PRX – Periaxin in Sus scrofa

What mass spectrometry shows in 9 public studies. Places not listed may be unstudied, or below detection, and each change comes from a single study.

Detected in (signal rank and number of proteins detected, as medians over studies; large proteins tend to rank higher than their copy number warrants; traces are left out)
- lung | #240 of 2800 (2 studies, 200 to 280)
- lung | #320 of 4200 (2 studies, 200 to 440)
- lung lower lobe | #570 of 3200 (1 study)
- lung upper lobe | #580 of 2900 (1 study)
- longissimus dorsi muscle | #1200 of 5100 (1 study)
- skeletal muscle | #510 of 780 (1 study)
- pituitary gland | #1700 of 6400 (1 study)
- pancreas | #2000 of 6900 (1 study)

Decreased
- 6 months vs 0 months old, small-body Lijiang pigs — longissimus dorsi muscle of small-body Lijiang pigs — 2.3x (n=3)